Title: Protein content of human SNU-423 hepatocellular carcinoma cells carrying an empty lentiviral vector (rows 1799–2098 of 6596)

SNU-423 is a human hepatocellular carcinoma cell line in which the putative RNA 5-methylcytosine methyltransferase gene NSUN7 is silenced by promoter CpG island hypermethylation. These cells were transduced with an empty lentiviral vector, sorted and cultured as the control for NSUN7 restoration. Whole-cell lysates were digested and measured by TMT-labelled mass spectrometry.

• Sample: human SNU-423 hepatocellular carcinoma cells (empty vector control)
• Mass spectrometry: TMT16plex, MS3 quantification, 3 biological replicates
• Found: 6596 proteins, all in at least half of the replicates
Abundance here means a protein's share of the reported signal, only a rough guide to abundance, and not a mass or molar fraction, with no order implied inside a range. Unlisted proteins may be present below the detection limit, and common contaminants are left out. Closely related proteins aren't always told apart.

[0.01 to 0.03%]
Gene	Accession
AACS	Q86V21
ACAA2	P42765
ACTR1A	P61163
ADISSP	Q9GZN8
AGFG1	P52594
AGK	Q53H12
AHSA1	O95433
AK1	P00568
AKAP1	Q92667
AKAP8	O43823
AKAP9	Q99996
ALDH16A1	Q8IZ83
ALDH1A3	P47895
ALDH2	P05091
ALDH4A1	P30038
ANKFY1	Q9P2R3
ANO6	Q4KMQ2
ANXA4	P09525
AP3M1	Q9Y2T2
ARHGAP17	Q68EM7
ARHGEF1	Q92888
ARHGEF18	Q6ZSZ5
ASPSCR1	Q9BZE9
ATP1B1	P05026
ATP5PO	P48047
ATP6V0D1	P61421
ATP6V1C1	P21283
ATR	Q13535
AUP1	Q9Y679
AXL	P30530
B3GAT3	O94766
BANF1	O75531
BICC1	Q9H694
BPHL	Q86WA6
BTF3	P20290
C9orf78	Q9NZ63
CAPNS1	P04632
CBFB	Q13951
CCDC22	O60826
CCNK	O75909
CD55	P08174
CDC27	P30260
CDK11B	P21127
CDK7	P50613
CDK9	P50750
CHMP4A	Q9BY43
CIAPIN1	Q6FI81
CLASP2	O75122
CLINT1	Q14677
CLIP2	Q9UDT6
CLPB	Q9H078
COPE	O14579
CPSF3	Q9UKF6
CPSF7	Q8N684
CRAT	P43155
CRYBG1	Q9Y4K1
CSRP1	P21291
CTSA	P10619
CXADR	P78310
DDX3X	O00571
DHFR	P00374
DHX37	Q8IY37
DIABLO	Q9NR28
DICER1	Q9UPY3
DLGAP4	Q9Y2H0
DNAJB11	Q9UBS4
DNAJB6	O75190
ECE1	P42892
EDC3	Q96F86
EFHD2	Q96C19
EHMT1	Q9H9B1
EIF4G3	O43432
ELOA	Q14241
ENPP4	Q9Y6X5
ENY2	Q9NPA8
EPPK1	P58107
ERCC2	P18074
ERLIN1	O75477
EXOC2	Q96KP1
EXOC8	Q8IYI6
FAF2	Q96CS3
FAM114A1	Q8IWE2
FIP1L1	Q6UN15
FKBP5	Q13451
FMR1	Q06787
GALK1	P51570
GBA1	P04062
GIGYF2	Q6Y7W6
GK	P32189
GLB1	P16278
GMPPB	Q9Y5P6
GNA11	P29992
GNAS	P63092
GNL3L	Q9NVN8
GNPAT	O15228
GOLM1	Q8NBJ4
GOLPH3	Q9H4A6
GORASP2	Q9H8Y8
GPATCH8	Q9UKJ3
GSTM3	P21266
GTF3C3	Q9Y5Q9
GUSB	P08236
H2AZ1	P0C0S5
HIBCH	Q6NVY1
HMBS	P08397
HMGB2	P26583
HMGCS1	Q01581
IFI35	P80217
INPPL1	O15357
IPO11	Q9UI26
IVD	P26440
KIFC1	Q9BW19
KRR1	Q13601
KYAT3	Q6YP21
L3HYPDH	Q96EM0
LAMP1	P11279
LEMD3	Q9Y2U8
LEO1	Q8WVC0
LLGL1	Q15334
LSM2	Q9Y333
LTV1	Q96GA3
M6PR	P20645
MAN2B1	O00754
MAP7D1	Q3KQU3
MCCC1	Q96RQ3
MED1	Q15648
MEPCE	Q7L2J0
MESD	Q14696
METAP1	P53582
MGAT1	P26572
MIPEP	Q99797
MPP1	Q00013
MPZL1	O95297
MRPL24	Q96A35
MRPL48	Q96GC5
MRPL49	Q13405
MRPS25	P82663
MRPS35	P82673
MRPS9	P82933
MTCH1	Q9NZJ7
MTTP	P55157
MYCBP	Q99417
NACA	E9PAV3
NADK2	Q4G0N4
NDC80	O14777
NDUFAF7	Q7L592
NELFB	Q8WX92
NELFE	P18615
NEU1	Q99519
NF1	P21359
NFXL1	Q6ZNB6
NGLY1	Q96IV0
NID1	P14543
NIFK	Q9BYG3
NIP7	Q9Y221
NIPSNAP1	Q9BPW8
NLE1	Q9NVX2
NMD3	Q96D46
NMT2	O60551
NOL8	Q76FK4
NT5C2	P49902
NVL	O15381
NXF1	Q9UBU9
OGFR	Q9NZT2
ORC3	Q9UBD5
OXA1L	Q15070
PAF1	Q8N7H5
PAK1IP1	Q9NWT1
PALM2AKAP2	Q9Y2D5
PELO	Q9BRX2
PFDN6	O15212
PLS1	Q14651
PNPLA6	Q8IY17
POGZ	Q7Z3K3
POLR2C	P19387
POLR2H	P52434
PPID	Q08752
PPIL4	Q8WUA2
PPP6C	O00743
PRCP	P42785
PRIM1	P49642
PRKAA1	Q13131
PRPF38B	Q5VTL8
PRPS2	P11908
PSMB5	P28074
PSMB9	P28065
PSPC1	Q8WXF1
PTCD3	Q96EY7
PTGES2	Q9H7Z7
PTRH2	Q9Y3E5
PTRHD1	Q6GMV3
PURB	Q96QR8
PUS7	Q96PZ0
QPRT	Q15274
QRSL1	Q9H0R6
RAB10	P61026
RAB11FIP5	Q9BXF6
RAB8B	Q92930
RALA	P11233
RANBP3	Q9H6Z4
RARS2	Q5T160
RBM15	Q96T37
RBM15B	Q8NDT2
RBM22	Q9NW64
RBM8A	Q9Y5S9
RETSAT	Q6NUM9
REXO2	Q9Y3B8
RICTOR	Q6R327
RIPK1	Q13546
RNF113A	O15541
RNF114	Q9Y508
RPF2	Q9H7B2
RPL22	P35268
RPL34	P49207
RPL36A	P83881
RPS26	P62854
RPS27	P42677
RRP1	P56182
RRP8	O43159
SARNP	P82979
SCAF11	Q99590
SCAF8	Q9UPN6
SDC4	P31431
SDCBP	O00560
SDHC	Q99643
SEPTIN10	Q9P0V9
SERPINB2	P05120
SERPINE1	P05121
SETD1A	O15047
SF1	Q15637
SGPL1	O95470
SHC1	P29353
SLC1A5	Q15758
SLC25A1	P53007
SLC35B2	Q8TB61
SLMAP	Q14BN4
SMARCA5	O60264
SMARCB1	Q12824
SMU1	Q2TAY7
SNTB1	Q13884
SNX18	Q96RF0
SNX3	O60493
SORD	Q00796
SPINT1	O43278
SPRYD4	Q8WW59
SRGAP2	O75044
SRSF2	Q01130
SRSF9	Q13242
STAG2	Q8N3U4
STAMBP	O95630
SUMF2	Q8NBJ7
SYNC	Q9H7C4
TACC3	Q9Y6A5
TAOK1	Q7L7X3
TARDBP	Q13148
TATDN1	Q6P1N9
TBCE	Q15813
TBL2	Q9Y4P3
TELO2	Q9Y4R8
TERF2IP	Q9NYB0
TEX10	Q9NXF1
THOC5	Q13769
TIMM13	Q9Y5L4
TK1	P04183
TLN2	Q9Y4G6
TM9SF4	Q92544
TMEM214	Q6NUQ4
TMX1	Q9H3N1
TMX2	Q9Y320
TPD52	P55327
TRIOBP	Q9H2D6
TTK	P33981
TUBB3	Q13509
TUBB4B	P68371
TUBG1	P23258
TUBGCP2	Q9BSJ2
TXNDC12	O95881
TXNDC9	O14530
UBE2K	P61086
UBE2Z	Q9H832
UBE4A	Q14139
UBFD1	O14562
UBXN1	Q04323
UFD1	Q92890
USP11	P51784
VASN	Q6EMK4
VPS45	Q9NRW7
VPS4B	O75351
WDR11	Q9BZH6
WDR26	Q9H7D7
WDR82	Q6UXN9
WNK1	Q9H4A3
XRN1	Q8IZH2
YIPF5	Q969M3
YME1L1	Q96TA2
YTHDF2	Q9Y5A9
ZC3H13	Q5T200
ZC3H18	Q86VM9
ZGPAT	Q8N5A5
ZNF687	Q8N1G0